**Xenopus laevis cpsf2 (Cleavage and polyadenylation specificity factor subunit 2)**

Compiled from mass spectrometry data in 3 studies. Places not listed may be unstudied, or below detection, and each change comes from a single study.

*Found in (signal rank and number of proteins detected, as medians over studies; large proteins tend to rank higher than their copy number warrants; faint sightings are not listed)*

  oocytes — no. 2500 of 5100 (1 study)

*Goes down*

  Polk depletion vs mock depletion, on UV-C treated sperm chromatin, in chromatin-bound proteins from sperm chromatin incubated in Xenopus laevis egg extract: quantified only in UV mock (n=4)

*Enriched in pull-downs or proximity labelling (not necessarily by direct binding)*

  SCAI-N antibody pull-down vs control IgG, in antibody pull-downs from Xenopus laevis egg extract: 13x (n=4)
  SCAI-C antibody pull-down vs control IgG, in antibody pull-downs from Xenopus laevis egg extract: 140x (n=4)